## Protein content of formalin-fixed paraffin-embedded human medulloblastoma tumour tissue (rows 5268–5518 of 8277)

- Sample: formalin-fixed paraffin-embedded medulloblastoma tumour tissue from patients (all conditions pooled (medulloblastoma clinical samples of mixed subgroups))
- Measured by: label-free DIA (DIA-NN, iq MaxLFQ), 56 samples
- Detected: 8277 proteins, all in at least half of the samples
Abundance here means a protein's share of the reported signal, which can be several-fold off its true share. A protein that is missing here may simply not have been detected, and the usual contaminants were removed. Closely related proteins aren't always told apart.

| symbol | description | amount (ppm) |
| --- | --- | --- |
| URB1 | Nucleolar pre-ribosomal-associated protein 1 | 18 |
| MBD2 | Methyl-CpG-binding domain protein 2 | 18 |
| EIF4E2 | Eukaryotic translation initiation factor 4E type 2 | 18 |
| PLXND1 | Plexin-D1 | 18 |
| PCMTD1 | Protein-L-isoaspartate O-methyltransferase domain-containing protein 1 | 18 |
| STX18 | Syntaxin-18 | 18 |
| ZNF280C | Zinc finger protein 280C | 18 |
| MXRA7 | Matrix-remodeling-associated protein 7 | 18 |
| C19orf53 | Leydig cell tumor 10 kDa protein homolog | 18 |
| MRPS18B | Small ribosomal subunit protein mS40 | 18 |
| SMTN | Smoothelin | 18 |
| ESRRG | Estrogen-related receptor gamma | 18 |
| FOLH1/FOLH1B | Glutamate carboxypeptidase 2 | 18 |
| HEATR5B | HEAT repeat-containing protein 5B | 18 |
| MRPL2 | Large ribosomal subunit protein uL2m | 18 |
| TMUB1 | Transmembrane and ubiquitin-like domain-containing protein 1 | 18 |
| P3H3 | Prolyl 3-hydroxylase 3 | 18 |
| CAV1 | Caveolin-1 | 18 |
| NT5DC1 | 5'-nucleotidase domain-containing protein 1 | 18 |
| ANKZF1 | tRNA endonuclease ANKZF1 | 18 |
| IKBKG | NF-kappa-B essential modulator | 18 |
| GCC1 | GRIP and coiled-coil domain-containing protein 1 | 18 |
| KAT14 | Cysteine-rich protein 2-binding protein | 18 |
| CPSF4 | Cleavage and polyadenylation specificity factor subunit 4 | 18 |
| MIPEP | Mitochondrial intermediate peptidase | 18 |
| ZBTB33 | Transcriptional regulator Kaiso | 18 |
| ZMIZ1 | Zinc finger MIZ domain-containing protein 1 | 18 |
| TSPYL1 | Testis-specific Y-encoded-like protein 1 | 18 |
| PEX6 | Peroxisomal ATPase PEX6 | 18 |
| DCTN5 | Dynactin subunit 5 | 18 |
| LINGO2 | Leucine-rich repeat and immunoglobulin-like domain-containing nogo receptor-interacting protein 2 | 18 |
| LMO7 | LIM domain only protein 7 | 18 |
| EGFR | Epidermal growth factor receptor | 18 |
| NMNAT3 | Nicotinamide/nicotinic acid mononucleotide adenylyltransferase 3 | 18 |
| ZNF618 | Zinc finger protein 618 | 18 |
| LRRFIP2 | Leucine-rich repeat flightless-interacting protein 2 | 18 |
| TLE2 | Transducin-like enhancer protein 2 | 18 |
| NFKBIB | NF-kappa-B inhibitor beta | 18 |
| CDR2L | Cerebellar degeneration-related protein 2-like | 18 |
| FKBP7 | Peptidyl-prolyl cis-trans isomerase FKBP7 | 18 |
| GABRB3 | Gamma-aminobutyric acid receptor subunit beta-3 | 18 |
| POLR1E | DNA-directed RNA polymerase I subunit RPA49 | 18 |
| GLCCI1 | Glucocorticoid-induced transcript 1 protein | 18 |
| ABL2 | Tyrosine-protein kinase ABL2 | 18 |
| CERS6 | Ceramide synthase 6 | 18 |
| MCM3AP | Germinal-center associated nuclear protein | 18 |
| CEP131 | Centrosomal protein of 131 kDa | 18 |
| NEMP1 | Nuclear envelope integral membrane protein 1 | 18 |
| ARMC9 | LisH domain-containing protein ARMC9 | 18 |
| ABCB1 | ATP-dependent translocase ABCB1 | 18 |
| CNOT4 | CCR4-NOT transcription complex subunit 4 | 18 |
| C9orf78 | Splicing factor C9orf78 | 18 |
| MYD88 | Myeloid differentiation primary response protein MyD88 | 18 |
| GALNS | N-acetylgalactosamine-6-sulfatase | 18 |
| RAB27A | Ras-related protein Rab-27A | 18 |
| C1orf52 | UPF0690 protein C1orf52 | 18 |
| NOP53 | Ribosome biogenesis protein NOP53 | 18 |
| WDR45 | WD repeat domain phosphoinositide-interacting protein 4 | 18 |
| IKBKB | Inhibitor of nuclear factor kappa-B kinase subunit beta | 18 |
| NFRKB | Nuclear factor related to kappa-B-binding protein | 18 |
| DNAJB14 | DnaJ homolog subfamily B member 14 | 18 |
| GOLGA5 | Golgin subfamily A member 5 | 18 |
| LRFN1 | Leucine-rich repeat and fibronectin type III domain-containing protein 1 | 18 |
| ITGA2 | Integrin alpha-2 | 18 |
| SPECC1 | Cytospin-B | 18 |
| CELF6 | CUGBP Elav-like family member 6 | 18 |
| PPP2R2D | Serine/threonine-protein phosphatase 2A 55 kDa regulatory subunit B delta isoform | 18 |
| MTG1 | Mitochondrial ribosome-associated GTPase 1 | 18 |
| OGFOD3 | 2-oxoglutarate and iron-dependent oxygenase domain-containing protein 3 | 18 |
| RASSF2 | Ras association domain-containing protein 2 | 18 |
| GGT7 | Glutathione hydrolase 7 | 18 |
| PI4KB | Phosphatidylinositol 4-kinase beta | 18 |
| KAT5 | Histone acetyltransferase KAT5 | 18 |
| CDK17 | Cyclin-dependent kinase 17 | 18 |
| COL21A1 | Collagen alpha-1(XXI) chain | 18 |
| TENM3 | Teneurin-3 | 18 |
| PARG | Poly(ADP-ribose) glycohydrolase | 18 |
| TTI1 | TELO2-interacting protein 1 homolog | 18 |
| SLC35A4 | SLC35A4 upstream open reading frame protein | 18 |
| GTPBP3 | 5-taurinomethyluridine-[tRNA] synthase subunit GTPB3, mitochondrial | 18 |
| BBS7 | BBSome complex member BBS7 | 18 |
| RASIP1 | Ras-interacting protein 1 | 18 |
| ZNF709 | Zinc finger protein 709 | 18 |
| GGCX | Vitamin K-dependent gamma-carboxylase | 18 |
| PLA2G6 | 85/88 kDa calcium-independent phospholipase A2 | 18 |
| ASIC1 | Acid-sensing ion channel 1 | 18 |
| AP4M1 | AP-4 complex subunit mu-1 | 18 |
| KIAA0513 | Uncharacterized protein KIAA0513 | 18 |
| BSN | Protein bassoon | 18 |
| CRYBG3 | Very large A-kinase anchor protein | 18 |
| IGHV1-2 | Immunoglobulin heavy variable 1-2 | 18 |
| QTRT2 | Queuine tRNA-ribosyltransferase accessory subunit 2 | 18 |
| TMEM132A | Transmembrane protein 132A | 18 |
| SPC24 | Kinetochore protein Spc24 | 18 |
| TDG | G/T mismatch-specific thymine DNA glycosylase | 18 |
| ABCD1 | ATP-binding cassette sub-family D member 1 | 18 |
| ENO3 | Beta-enolase | 18 |
| FAM20B | Glycosaminoglycan xylosylkinase | 18 |
| LPCAT2 | Lysophosphatidylcholine acyltransferase 2 | 18 |
| GNB5 | Guanine nucleotide-binding protein subunit beta-5 | 18 |
| COX7C | Cytochrome c oxidase subunit 7C, mitochondrial | 18 |
| NUDT6 | Nucleoside diphosphate-linked moiety X motif 6 | 17 |
| RCC1L | RCC1-like G exchanging factor-like protein | 17 |
| MRPS15 | Small ribosomal subunit protein uS15m | 17 |
| ZNF292 | Zinc finger protein 292 | 17 |
| ATP2C1 | Calcium-transporting ATPase type 2C member 1 | 17 |
| ARL6 | ADP-ribosylation factor-like protein 6 | 17 |
| CIC | Protein capicua homolog | 17 |
| BEND3 | BEN domain-containing protein 3 | 17 |
| STK38 | Serine/threonine-protein kinase 38 | 17 |
| PXN | Paxillin | 17 |
| ZFYVE16 | Zinc finger FYVE domain-containing protein 16 | 17 |
| CA14 | Carbonic anhydrase 14 | 17 |
| LAMTOR4 | Ragulator complex protein LAMTOR4 | 17 |
| BORCS8 | BLOC-1-related complex subunit 8 | 17 |
| HDAC5 | Histone deacetylase 5 | 17 |
| ERAL1 | GTPase Era, mitochondrial | 17 |
| MEF2D | Myocyte-specific enhancer factor 2D | 17 |
| DHPS | Deoxyhypusine synthase | 17 |
| RABAC1 | Prenylated Rab acceptor protein 1 | 17 |
| DXO | Decapping and exoribonuclease protein | 17 |
| ZNF830 | Zinc finger protein 830 | 17 |
| NHSL2 | NHS-like protein 2 | 17 |
| PTDSS1 | Phosphatidylserine synthase 1 | 17 |
| TDP2 | Tyrosyl-DNA phosphodiesterase 2 | 17 |
| ABHD4 | (Lyso)-N-acylphosphatidylethanolamine lipase | 17 |
| TDRD3 | Tudor domain-containing protein 3 | 17 |
| CUL9 | Cullin-9 | 17 |
| PIK3R2 | Phosphatidylinositol 3-kinase regulatory subunit beta | 17 |
| FBXL12 | F-box/LRR-repeat protein 12 | 17 |
| RALGAPA2 | Ral GTPase-activating protein subunit alpha-2 | 17 |
| UBASH3B | Ubiquitin-associated and SH3 domain-containing protein B | 17 |
| SCG3 | Secretogranin-3 | 17 |
| PRRT1 | Proline-rich transmembrane protein 1 | 17 |
| DGKE | Diacylglycerol kinase epsilon | 17 |
| CERS2 | Ceramide synthase 2 | 17 |
| ZNG1F/ZNG1C/ZNG1E/… | Zinc-regulated GTPase metalloprotein activator 1F | 17 |
| PTGS1 | Prostaglandin G/H synthase 1 | 17 |
| ZSWIM8 | Zinc finger SWIM domain-containing protein 8 | 17 |
| PDGFRB | Platelet-derived growth factor receptor beta | 17 |
| TAF5L | TAF5-like RNA polymerase II p300/CBP-associated factor-associated factor 65 kDa subunit 5L | 17 |
| KCNA5 | Potassium voltage-gated channel subfamily A member 5 | 17 |
| RMND5A | E3 ubiquitin-protein transferase RMND5A | 17 |
| IFT140 | Intraflagellar transport protein 140 homolog | 17 |
| ATXN3 | Ataxin-3 | 17 |
| LENG8 | Leukocyte receptor cluster member 8 | 17 |
| TBC1D7 | TBC1 domain family member 7 | 17 |
| POLR3D | DNA-directed RNA polymerase III subunit RPC4 | 17 |
| ESS2 | Splicing factor ESS-2 homolog | 17 |
| ZNF189 | Zinc finger protein 189 | 17 |
| INTS7 | Integrator complex subunit 7 | 17 |
| ABTB3 | Ankyrin repeat- and BTB/POZ domain-containing protein 3 | 17 |
| R3HCC1 | R3H and coiled-coil domain-containing protein 1 | 17 |
| NUP42 | Nucleoporin NUP42 | 17 |
| MTURN | Maturin | 17 |
| UTP25 | U3 small nucleolar RNA-associated protein 25 homolog | 17 |
| TOP3A | DNA topoisomerase 3-alpha | 17 |
| TAF6 | Transcription initiation factor TFIID subunit 6 | 17 |
| GINS2 | DNA replication complex GINS protein PSF2 | 17 |
| GUCY1B1 | Guanylate cyclase soluble subunit beta-1 | 17 |
| DCAF16 | DDB1- and CUL4-associated factor 16 | 17 |
| SIPA1 | Signal-induced proliferation-associated protein 1 | 17 |
| IRAK4 | Interleukin-1 receptor-associated kinase 4 | 17 |
| GGA2 | ADP-ribosylation factor-binding protein GGA2 | 17 |
| NIP7 | 60S ribosome subunit biogenesis protein NIP7 homolog | 17 |
| GRM1 | Metabotropic glutamate receptor 1 | 17 |
| KMT2D | Histone-lysine N-methyltransferase 2D | 17 |
| SH2B1 | SH2B adapter protein 1 | 17 |
| SEPHS2 | Selenide, water dikinase 2 | 17 |
| DDR1 | Epithelial discoidin domain-containing receptor 1 | 17 |
| NOP14 | Nucleolar protein 14 | 17 |
| CPLX2 | Complexin-2 | 17 |
| SHANK2 | SH3 and multiple ankyrin repeat domains protein 2 | 17 |
| BRPF1 | Peregrin | 17 |
| PCDHB5 | Protocadherin beta-5 | 17 |
| LIMK1 | LIM domain kinase 1 | 17 |
| MRPL28 | Large ribosomal subunit protein bL28m | 17 |
| PRR3 | Proline-rich protein 3 | 17 |
| ATPAF2 | ATP synthase mitochondrial F1 complex assembly factor 2 | 17 |
| PHF20L1 | PHD finger protein 20-like protein 1 | 17 |
| BOD1 | Biorientation of chromosomes in cell division protein 1 | 17 |
| RFTN1 | Raftlin | 17 |
| ANAPC2 | Anaphase-promoting complex subunit 2 | 17 |
| DOCK11 | Dedicator of cytokinesis protein 11 | 17 |
| NARF | Nuclear prelamin A recognition factor | 17 |
| B4GALT7 | Beta-1,4-galactosyltransferase 7 | 17 |
| RICTOR | Rapamycin-insensitive companion of mTOR | 17 |
| LRRC41 | Leucine-rich repeat-containing protein 41 | 17 |
| SENP7 | Sentrin-specific protease 7 | 17 |
| ITFG1 | T-cell immunomodulatory protein | 17 |
| MRPL20 | Large ribosomal subunit protein bL20m | 17 |
| FLYWCH2 | FLYWCH family member 2 | 17 |
| CEP120 | Centrosomal protein of 120 kDa | 17 |
| MT-ND1 | NADH-ubiquinone oxidoreductase chain 1 | 17 |
| UTP6 | U3 small nucleolar RNA-associated protein 6 homolog | 17 |
| SLMAP | Sarcolemmal membrane-associated protein | 17 |
| FLCN | Folliculin | 17 |
| CLSTN3 | Calsyntenin-3 | 17 |
| FIG4 | Polyphosphoinositide phosphatase | 17 |
| ARHGAP39 | Rho GTPase-activating protein 39 | 17 |
| CDKN2A | Cyclin-dependent kinase inhibitor 2A | 17 |
| TEX2 | Testis-expressed protein 2 | 17 |
| FBXO21 | F-box only protein 21 | 17 |
| OSGEPL1 | tRNA N6-adenosine threonylcarbamoyltransferase, mitochondrial | 17 |
| ABCA2 | ATP-binding cassette sub-family A member 2 | 17 |
| SQSTM1 | Sequestosome-1 | 17 |
| CDK13 | Cyclin-dependent kinase 13 | 17 |
| F11R | Junctional adhesion molecule A | 17 |
| OPCML | Opioid-binding protein/cell adhesion molecule | 17 |
| RPS6KA1 | Ribosomal protein S6 kinase alpha-1 | 17 |
| JRK | Jerky protein homolog | 17 |
| CASP6 | Caspase-6 | 17 |
| RPS6KA3 | Ribosomal protein S6 kinase alpha-3 | 17 |
| P4HTM | Transmembrane prolyl 4-hydroxylase | 17 |
| CNNM2 | Metal transporter CNNM2 | 17 |
| URB2 | Unhealthy ribosome biogenesis protein 2 homolog | 17 |
| ST8SIA3 | Alpha-N-acetylneuraminate alpha-2,8-sialyltransferase ST8SIA3 | 17 |
| STING1 | Stimulator of interferon genes protein | 17 |
| RNF181 | E3 ubiquitin-protein ligase RNF181 | 17 |
| SH2B2 | SH2B adapter protein 2 | 17 |
| PRKAA2 | 5'-AMP-activated protein kinase catalytic subunit alpha-2 | 17 |
| RBM24/RBM38 | RNA-binding protein 24 | 17 |
| ABRACL | Costars family protein ABRACL | 17 |
| REL | Proto-oncogene c-Rel | 17 |
| FAAH | Fatty-acid amide hydrolase 1 | 17 |
| MRAS | Ras-related protein M-Ras | 17 |
| SDF2L1 | Stromal cell-derived factor 2-like protein 1 | 17 |
| GIGYF1 | GRB10-interacting GYF protein 1 | 17 |
| EZH2 | Histone-lysine N-methyltransferase EZH2 | 17 |
| RABL2A/RABL2B | Rab-like protein 2A | 17 |
| UPRT | Uracil phosphoribosyltransferase homolog | 17 |
| MLLT3 | Protein AF-9 | 17 |
| CDS2 | Phosphatidate cytidylyltransferase 2 | 17 |
| PIP4P1 | Type 1 phosphatidylinositol 4,5-bisphosphate 4-phosphatase | 17 |
| MTR | Methionine synthase | 17 |
| TPD52L1 | Tumor protein D53 | 17 |
| PPP2R5A | Serine/threonine-protein phosphatase 2A 56 kDa regulatory subunit alpha isoform | 17 |
| PCID2 | PCI domain-containing protein 2 | 17 |
| CADM2 | Cell adhesion molecule 2 | 17 |
| RASA3 | Ras GTPase-activating protein 3 | 17 |
| PTPN6 | Tyrosine-protein phosphatase non-receptor type 6 | 17 |
| WRAP53 | Telomerase Cajal body protein 1 | 17 |
| NWD2 | NACHT and WD repeat domain-containing protein 2 | 17 |
| GNPNAT1 | Glucosamine 6-phosphate N-acetyltransferase | 17 |
| ARID4A | AT-rich interactive domain-containing protein 4A | 17 |
| SH3BP4 | SH3 domain-binding protein 4 | 17 |
| ALDH1A2 | Retinal dehydrogenase 2 | 17 |
| TRAF6 | TNF receptor-associated factor 6 | 17 |
| APTX | Aprataxin | 17 |
| CYTH2 | Cytohesin-2 | 17 |
| NAA20 | N-alpha-acetyltransferase 20 | 17 |